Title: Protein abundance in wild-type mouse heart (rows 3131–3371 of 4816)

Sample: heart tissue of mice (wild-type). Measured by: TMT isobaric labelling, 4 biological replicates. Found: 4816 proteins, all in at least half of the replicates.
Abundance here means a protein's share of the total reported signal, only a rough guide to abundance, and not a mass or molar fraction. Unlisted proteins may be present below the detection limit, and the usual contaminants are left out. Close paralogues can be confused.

Gene name,Protein,Amount (ppm)
Uqcc4,Ubiquinol-cytochrome c reductase complex assembly factor 4,8.5
Dnajc13,DnaJ heat shock protein family (Hsp40) member C13,8.5
Ppil1,Peptidyl-prolyl cis-trans isomerase-like 1,8.4
Elp1,Elongator complex protein 1,8.4
Acin1,Apoptotic chromatin condensation inducer in the nucleus,8.4
Lsm4,U6 snRNA-associated Sm-like protein LSm4,8.4
Gnpda1,Glucosamine-6-phosphate deaminase 1,8.4
Mkrn2,E3 ubiquitin-protein ligase makorin-2,8.3
Rnf14,E3 ubiquitin-protein ligase RNF14,8.3
Slc12a2,Solute carrier family 12 member 2,8.3
Sec62,Translocation protein SEC62,8.3
Pgm2,Phosphopentomutase,8.3
Sf3a2,Splicing factor 3A subunit 2,8.3
Usp13,Ubiquitin carboxyl-terminal hydrolase 13,8.3
Cygb,Cytoglobin,8.3
Ppp3cb,Serine/threonine-protein phosphatase 2B catalytic subunit beta isoform,8.3
Otulin,Ubiquitin thioesterase otulin,8.3
F9,Coagulation factor IX,8.2
Bcl2l1,Bcl-2-like protein 1,8.2
Snrpd1,Small nuclear ribonucleoprotein Sm D1,8.2
Supt16h,FACT complex subunit SPT16,8.2
Uba52,Ubiquitin-ribosomal protein eL40 fusion protein,8.2
Preb,Guanine nucleotide-exchange factor SEC12,8.2
Fam185a,Protein FAM185A,8.2
Cadm2,Cell adhesion molecule 2,8.2
Negr1,Neuronal growth regulator 1,8.2
Golga2,Golgin subfamily A member 2,8.1
Nup37,Nucleoporin Nup37,8.1
Bsdc1,BSD domain-containing protein 1,8.1
Cstf2,Cleavage stimulation factor subunit 2,8.1
Lyrm2,LYR motif-containing protein 2,8.1
Gng2,Guanine nucleotide-binding protein G(I)/G(S)/G(O) subunit gamma-2,8.1
Fcho2,F-BAR domain only protein 2,8.1
Commd1,COMM domain-containing protein 1,8.1
Sdhaf1,"Succinate dehydrogenase assembly factor 1, mitochondrial",8.1
Ppp1r9b,Neurabin-2,8
Eipr1,EARP and GARP complex-interacting protein 1,8
Lipt1,"Lipoyl amidotransferase LIPT1, mitochondrial",8
Akt2,RAC-beta serine/threonine-protein kinase,8
Ppp1r11,E3 ubiquitin-protein ligase PPP1R11,8
Hspbp1,Hsp70-binding protein 1,8
Ablim2,Actin-binding LIM protein 2,8
Jpt1,Jupiter microtubule associated homolog 1,8
Fbxo6,F-box only protein 6,8
Dmxl2,DmX-like protein 2,7.9
Scrn2,Secernin-2,7.9
Fdps,Farnesyl pyrophosphate synthase,7.9
Tom1l1,TOM1-like protein 1,7.9
Wdr77,Methylosome protein WDR77,7.9
Ap3s2,AP-3 complex subunit sigma-2,7.9
Lgalsl,Galectin-related protein,7.9
Pacs1,Phosphofurin acidic cluster sorting protein 1,7.9
Osbpl9,Oxysterol-binding protein-related protein 9,7.9
Osbpl2,Oxysterol-binding protein-related protein 2,7.9
Ube2z,Ubiquitin-conjugating enzyme E2 Z,7.9
Mrps18a,Large ribosomal subunit protein mL66,7.9
Atg7,Ubiquitin-like modifier-activating enzyme ATG7,7.9
Gsta3,Glutathione S-transferase A3,7.9
Dusp23,Dual specificity protein phosphatase 23,7.8
Klc4,Kinesin light chain 4,7.8
Spcs3,Signal peptidase complex subunit 3,7.8
C1s1/C1s2,Complement C1s-1 subcomponent,7.8
Gna11,Guanine nucleotide-binding protein subunit alpha-11,7.8
Srp14,Signal recognition particle 14 kDa protein,7.8
Dsc2,Desmocollin-2,7.8
Tmem223,Transmembrane protein 223,7.8
Sdhaf3,"Succinate dehydrogenase assembly factor 3, mitochondrial",7.8
Stau2,Double-stranded RNA-binding protein Staufen homolog 2,7.8
Prrt2,Proline-rich transmembrane protein 2,7.8
Ptgs1,Prostaglandin G/H synthase 1,7.8
Ado,2-aminoethanethiol dioxygenase,7.7
Tmem177,Transmembrane protein 177,7.7
Sec61a1/Sec61a2,Protein transport protein Sec61 subunit alpha isoform 1,7.7
Cops7b,COP9 signalosome complex subunit 7b,7.7
Sik3,Serine/threonine-protein kinase SIK3,7.7
Pcmtd1,Protein-L-isoaspartate O-methyltransferase domain-containing protein 1,7.7
Drap1,Dr1-associated corepressor,7.7
Fbp2,"Fructose-1,6-bisphosphatase isozyme 2",7.7
Arl2,ADP-ribosylation factor-like protein 2,7.7
Galm,Galactose mutarotase,7.7
Mfap1b/Mfap1a,Microfibrillar-associated protein 1B,7.7
Syngr2,Synaptogyrin-2,7.7
Armc10,Armadillo repeat-containing protein 10,7.7
Gngt2,Guanine nucleotide-binding protein G(I)/G(S)/G(O) subunit gamma-T2,7.7
Hacd2,Very-long-chain (3R)-3-hydroxyacyl-CoA dehydratase 2,7.7
Arhgef2,Rho guanine nucleotide exchange factor 2,7.7
Bod1/Bod1l,Biorientation of chromosomes in cell division protein 1,7.6
Ggt5,Glutathione hydrolase 5 proenzyme,7.6
Fkbp9,Peptidyl-prolyl cis-trans isomerase FKBP9,7.6
Dpy30,Protein dpy-30 homolog,7.6
Cpsf7,Cleavage and polyadenylation specificity factor subunit 7,7.6
Ranbp3,Ran-binding protein 3,7.6
Syngr1,Synaptogyrin-1,7.6
Washc5,WASH complex subunit 5,7.6
Sec14l3,SEC14-like 3 (S. cerevisiae),7.6
Rab3gap2,Rab3 GTPase-activating protein non-catalytic subunit,7.6
Sh3gl1,Endophilin-A2,7.6
Abcc4,ATP-binding cassette sub-family C member 4,7.5
Q9D7E4,UPF0449 protein C19orf25 homolog,7.5
Ssrp1,FACT complex subunit SSRP1,7.5
Cadm3,Cell adhesion molecule 3,7.5
Rpa3,Replication protein A 14 kDa subunit,7.5
Uap1l1,UDP-N-acetylhexosamine pyrophosphorylase-like protein 1,7.5
Gosr2,Golgi SNAP receptor complex member 2,7.5
Skic2,Superkiller complex protein 2,7.5
Triobp,TRIO and F-actin-binding protein,7.5
Pwp1,Periodic tryptophan protein 1 homolog,7.5
Mettl9,Protein-L-histidine N-pros-methyltransferase,7.5
Vps33a,Vacuolar protein sorting-associated protein 33A,7.5
Fabp7,"Fatty acid-binding protein, brain",7.5
Mrpl54,Large ribosomal subunit protein mL54,7.5
Pgam5,"Serine/threonine-protein phosphatase PGAM5, mitochondrial",7.5
Sdf4,45 kDa calcium-binding protein,7.5
Dnm3,Dynamin-3,7.4
Pxn,Paxillin,7.4
Mbl1,Mannose-binding protein A,7.4
Adprs,ADP-ribosylhydrolase ARH3,7.4
Wbp11,WW domain-binding protein 11,7.4
Dis3l2,DIS3-like exonuclease 2,7.4
Grcc10,Protein C10,7.4
Saraf,Store-operated calcium entry-associated regulatory factor,7.4
Wdr20,WD repeat-containing protein 20,7.4
Rbfox2/Rbfox1,RNA binding protein fox-1 homolog 2,7.4
Nasp,Nuclear autoantigenic sperm protein,7.4
Gsk3a,Glycogen synthase kinase-3 alpha,7.4
Pofut2,GDP-fucose protein O-fucosyltransferase 2,7.3
L3hypdh,Trans-L-3-hydroxyproline dehydratase,7.3
Mrpl14,Large ribosomal subunit protein uL14m,7.3
Vasp,Vasodilator-stimulated phosphoprotein,7.3
Ccs,Copper chaperone for superoxide dismutase,7.3
Colgalt1,Procollagen galactosyltransferase 1,7.3
Krt8,"Keratin, type II cytoskeletal 8",7.3
Tmem43,Transmembrane protein 43,7.3
Fitm2,Acyl-coenzyme A diphosphatase FITM2,7.3
Lrrc40,Leucine-rich repeat-containing protein 40,7.3
Parm1,Prostate androgen-regulated mucin-like protein 1 homolog,7.3
Plek,Pleckstrin,7.3
Efr3a,Protein EFR3 homolog A,7.3
Ndrg3,Protein NDRG3,7.3
Bax,Apoptosis regulator BAX,7.3
Tnks1bp1,182 kDa tankyrase-1-binding protein,7.3
Retn,Resistin,7.3
Paip2,Polyadenylate-binding protein-interacting protein 2,7.2
Taok1,Serine/threonine-protein kinase TAO1,7.2
Pik3r1,Phosphatidylinositol 3-kinase regulatory subunit alpha,7.2
Akap9,A-kinase anchor protein 9,7.2
Chtop,Chromatin target of PRMT1 protein,7.2
Nek9,Serine/threonine-protein kinase Nek9,7.2
Prkab1,5'-AMP-activated protein kinase subunit beta-1,7.2
Tbc1d15,TBC1 domain family member 15,7.2
Uck1,Uridine-cytidine kinase 1,7.2
Elp2,Elongator complex protein 2,7.2
Bak1,Bcl-2 homologous antagonist/killer,7.2
Psmb9,Proteasome subunit beta type-9,7.2
Gba1,Lysosomal acid glucosylceramidase,7.2
Alox5,Polyunsaturated fatty acid 5-lipoxygenase,7.2
Tp53rkb,EKC/KEOPS complex subunit Tp53rkb,7.1
Borcs7,BLOC-1-related complex subunit 7,7.1
Septin10,Septin-10,7.1
Csk,Tyrosine-protein kinase CSK,7.1
Polr2e,"DNA-directed RNA polymerases I, II, and III subunit RPABC1",7.1
P33monox,Putative monooxygenase p33MONOX,7.1
Selenop,Selenoprotein P,7.1
Nde1,Nuclear distribution protein nudE homolog 1,7.1
Rps6ka1,Ribosomal protein S6 kinase alpha-1,7.1
Comp,Cartilage oligomeric matrix protein,7.1
Tbc1d13,TBC1 domain family member 13,7.1
Sfr1,Swi5-dependent recombination DNA repair protein 1 homolog,7.1
Rtn3,Reticulon-3,7.1
Otud6b,Deubiquitinase OTUD6B,7.1
Vcam1,Vascular cell adhesion protein 1,7.1
Prkcb,Protein kinase C beta type,7.1
Slc39a7,Zinc transporter SLC39A7,7.1
Skic3,Superkiller complex protein 3,7.1
Borcs5,BLOC-1-related complex subunit 5,7.1
Abcb6,ATP-binding cassette sub-family B member 6,7.1
Polr2a,DNA-directed RNA polymerase II subunit RPB1,7
Mcrip2,MAPK regulated corepressor interacting protein 2,7
Thbd,Thrombomodulin,7
Nmral1,NmrA-like family domain-containing protein 1,7
Akap8,A-kinase anchor protein 8,7
Lsm14a,Protein LSM14 homolog A,7
Pitpnc1,Cytoplasmic phosphatidylinositol transfer protein 1,7
Rcn3,Reticulocalbin-3,7
Art1,GPI-linked NAD(P)(+)--arginine ADP-ribosyltransferase 1,7
Nudt5,ADP-sugar pyrophosphatase,7
Tprg1l,Tumor protein p63-regulated gene 1-like protein,7
Aoc3,Amine oxidase [copper-containing] 3,7
Lyrm9,LYR motif-containing protein 9,7
Masp1,Mannan-binding lectin serine protease 1,7
Mob1a/Mob1b,MOB kinase activator 1A,6.9
Naaa,N-acylethanolamine-hydrolyzing acid amidase,6.9
Plbd2,Putative phospholipase B-like 2,6.9
Igkv12-46,Immunoglobulin kappa variable 12-46,6.9
Kctd12b,Potassium channel tetramerisation domain containing 12b,6.9
Xrcc5,X-ray repair cross-complementing protein 5,6.9
Rab4a,Ras-related protein Rab-4A,6.9
Bcas1,Breast carcinoma-amplified sequence 1 homolog,6.9
Brox,BRO1 domain-containing protein BROX,6.9
Stambp,STAM-binding protein,6.9
Rab22a,Ras-related protein Rab-22A,6.9
Lyrm1,LYR motif-containing protein 1,6.8
Lsm8,U6 snRNA-associated Sm-like protein LSm8,6.8
Stbd1,Starch-binding domain-containing protein 1,6.8
Dr1,Protein Dr1,6.8
Efl1,Elongation factor-like GTPase 1,6.8
Cpeb3/Cpeb4,Cytoplasmic polyadenylation element-binding protein 3,6.8
Zwint,Outer kinetochore KNL1 complex subunit ZWINT,6.8
Adss2,Adenylosuccinate synthetase isozyme 2,6.8
Abraxas2,BRISC complex subunit Abraxas 2,6.8
Dad1,Dolichyl-diphosphooligosaccharide--protein glycosyltransferase subunit DAD1,6.8
Nagk,N-acetyl-D-glucosamine kinase,6.8
Gm45808,Predicted gene 45808,6.7
Aamp,Angio-associated migratory cell protein,6.7
Arhgef7,Rho guanine nucleotide exchange factor 7,6.7
Chchd5,Coiled-coil-helix-coiled-coil-helix domain-containing protein 5,6.7
Pnkp,Bifunctional polynucleotide phosphatase/kinase,6.7
Nudt16,U8 snoRNA-decapping enzyme,6.7
Ago1,Protein argonaute-1,6.7
Ppic,Peptidyl-prolyl cis-trans isomerase C,6.7
Hmbs,Porphobilinogen deaminase,6.7
Ints5,Uncharacterized protein C11orf98 homolog,6.7
Kdm1a,Lysine-specific histone demethylase 1A,6.7
Stt3b,Dolichyl-diphosphooligosaccharide--protein glycosyltransferase subunit STT3B,6.7
Aplp2,Amyloid beta precursor like protein 2,6.7
Me2,"NAD-dependent malic enzyme, mitochondrial",6.7
Exog,"Nuclease EXOG, mitochondrial",6.6
Ppp1cc,Serine/threonine-protein phosphatase PP1-gamma catalytic subunit,6.6
Glb1,Beta-galactosidase,6.6
Ssr4,Translocon-associated protein subunit delta,6.6
Prkar2b,cAMP-dependent protein kinase type II-beta regulatory subunit,6.6
Tsc22d3,TSC22 domain family protein 3,6.6
Arhgef10l,Rho guanine nucleotide exchange factor 10-like protein,6.6
Prkrip1,PRKR-interacting protein 1,6.6
Rpl39,Large ribosomal subunit protein eL39,6.6
Wasl,Actin nucleation-promoting factor WASL,6.5
Smpd2,Sphingomyelin phosphodiesterase 2,6.5
Myo1b,Unconventional myosin-Ib,6.5
Dcaf7,DDB1- and CUL4-associated factor 7,6.5
Colgalt2,Procollagen galactosyltransferase 2,6.5
Seh1l,Nucleoporin SEH1,6.5